# Mus musculus Ppm1k Protein phosphatase Mn(2+)-dependent 1K

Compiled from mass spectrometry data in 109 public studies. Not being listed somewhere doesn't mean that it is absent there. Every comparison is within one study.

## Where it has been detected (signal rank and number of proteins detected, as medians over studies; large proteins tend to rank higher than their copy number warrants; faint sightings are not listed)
right ventricle	no. 1500 of 4900 (3 studies, 1100 to 3100)
cardiomyocytes	no. 1700 of 5800 (2 studies, 1600 to 1800)
left ventricle	no. 1600 of 4800 (5 studies, 1100 to 3100)
heart left ventricle	no. 1900 of 5100 (2 studies, 1600 to 2100)
olfactory bulb	no. 1700 of 3600 (1 study)
heart	no. 1900 of 4500 (17 studies, middle half 1600 to 2300)
right atrium	no. 2300 of 5500 (2 studies, 1300 to 3200)
left atrium	no. 2200 of 5300 (2 studies, 1500 to 3000)
liver	no. 2600 of 5700 (49 studies, middle half 2200 to 3200)
brown adipose tissue	no. 2900 of 5000 (4 studies, 1900 to 3100)
soleus muscle	no. 2900 of 5000 (3 studies, 2800 to 3500)
gonadal adipose tissue	no. 3400 of 6400 (1 study)
hepatoma cells	no. 4100 of 8600 (1 study)
astrocytes	no. 3500 of 6200 (1 study)
stomach	no. 3900 of 7100 (1 study)
kidney	no. 3800 of 6600 (7 studies, 2100 to 5500)
brain	no. 4100 of 7400 (5 studies, 3700 to 5500)
hippocampus	no. 3800 of 6000 (3 studies, 3200 to 4300)
subcutaneous white adipose tissue	no. 3800 of 6100 (3 studies, 3400 to 5600)
cerebral cortex	no. 4200 of 6800 (1 study)
pancreas	no. 4500 of 7400 (2 studies, 3700 to 5300)
kidney tubules	no. 4300 of 6600 (1 study)
kidney glomerulus	no. 5100 of 8800 (1 study)
B cells	no. 5100 of 7500 (1 study)
striatum	no. 5600 of 8800 (1 study)
ovary	no. 5300 of 7900 (1 study)
thalamus	no. 5900 of 8800 (1 study)
testis	no. 6700 of 9600 (2 studies, 5900 to 7400)

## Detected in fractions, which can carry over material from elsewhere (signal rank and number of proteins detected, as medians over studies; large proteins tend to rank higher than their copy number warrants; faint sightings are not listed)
heart, mitochondria	no. 420 of 3000 (1 study)
heart left ventricle, soluble fraction	no. 1100 of 5500 (1 study)

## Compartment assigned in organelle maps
mitochondrion	liver

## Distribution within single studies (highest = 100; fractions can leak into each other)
liver 100, brain 51, kidney 40
liver 100, brain 49, kidney 44
heart 100, liver 52, subcutaneous white adipose tissue 31, gonadal adipose tissue 31, down to bone marrow 7
dorsal spinal cord 100, dorsal root ganglion 29

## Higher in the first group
Emc3 knockout vs floxed control [brown adipose tissue of mice]: 2-fold (n=3)
NPLC0393 vs no NPLC0393, both with CCl4 [liver of male C57BL/6 mice]: 1.5-fold (n=3)
IMT vs vehicle, both on a high-fat diet [liver tissue of adult male C57BL/6N mice on a high-fat diet]: 1.6-fold (n=3)
liver-specific Lonp1 knockout vs wild type [liver of mice]: 3.7-fold (n=3)
p62 T352A knock-in vs p62 wild type, both with hepatocyte Atg7 knockout [cytoplasmic fraction of livers from 3-month-old C57BL/6 mice]: 2-fold
high-fat diet vs low-fat diet [liver of mice]: 1.9-fold (n=5)
voluntary wheel running vs sedentary, female mice at ZT16 [quadriceps muscle of young mice]: 1.7-fold (n=3)
Stra8-Cre Rnu11 (U11 snRNA) knockout vs control [testes of postnatal day 14 mice]: 1.7-fold (n=3)

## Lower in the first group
TLR9 ligand added vs none, in wild-type B cells stimulated with anti-IgM and anti-CD40 [splenic CD23+ B cells from mice, purified and stimulated in vitro]: 1.5-fold (n=4)
TLR9 ligand added vs none, in Rock1 knockout B cells stimulated with anti-IgM and anti-CD40 [splenic CD23+ B cells from mice, purified and stimulated in vitro]: 1.5-fold (n=4)
CD3/CD28 stimulation for 48 h vs not stimulated, Foxk1 knockout [CD8+ T cells from wild-type mice]: 2.3-fold (n=4)
C. rodentium-attached vs non-attached cells, wild-type infection at 6 dpi [EpCAM+ colonic epithelial cells sorted from distal colon of C57BL/6 mice]: 1.6-fold (n=3)
Ssbp1 knockout vs control [ultrapure mitochondria isolated from hearts of 17-week-old mice]: 6.3-fold (n=5)
heterozygous Chchd10 mutant knock-in vs wild type [heart tissue of mice]: 3.3-fold (n=4)
Polrmt knockout vs control [Percoll-purified mitochondria from hearts of mice]: quantified only in Polrmt control (n=9)
Mterf4 knockout vs control [Percoll-purified mitochondria from hearts of mice]: quantified only in Mterf4 control (n=4)
Twnk knockout vs control [Percoll-purified mitochondria from hearts of mice]: quantified only in Twnk control (n=3)
Lrpprc knockout vs control at 7 weeks of age [Percoll-purified mitochondria from hearts of mice]: 2.3-fold (n=4)
AAV wild-type Rbm20 vs PBS, in wild-type mice [hearts of mice]: 1.5-fold (n=4)
Rbm20 P635L knock-in vs wild type [NP-40 soluble fraction of left ventricles of 14-17 week old mice]: 1.9-fold (n=6)
Rbm20 R636Q knock-in vs wild type [NP-40 soluble fraction of left ventricles of 14-17 week old mice]: 2.3-fold (n=6)
Rbm20 knockout vs wild type [NP-40 soluble fraction of left ventricles of 14-17 week old mice]: 1.3-fold (n=4)
DEN-induced tumor vs nontumor tissue of DEN-treated mice [mitochondria isolated from liver of adult C3H/HeJ mice]: 2.1-fold (n=9)
CCl4 vs olive oil control [liver of male C57BL/6 mice]: 1.6-fold (n=3)
hepatocyte-specific Atg7 knockout vs control [cytoplasmic fraction of livers from 3-month-old C57BL/6 mice]: 3-fold
cerulein-induced acute pancreatitis vs sham [pancreas of mice]: 1.8-fold (n=6)
Pkp2 conditional knockout vs control [right ventricle of mice]: 2.2-fold (n=5)
high-fat diet, L-NAME and chronic hypoxia vs standard chow diet [right ventricle of adult mice]: 1.6-fold (n=4)

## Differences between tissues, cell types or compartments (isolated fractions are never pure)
dorsal spinal cord vs dorsal root ganglia [Mus musculus]: 3.2-fold higher (n=6)
liver vs brain [Mus musculus]: 2-fold higher (n=2)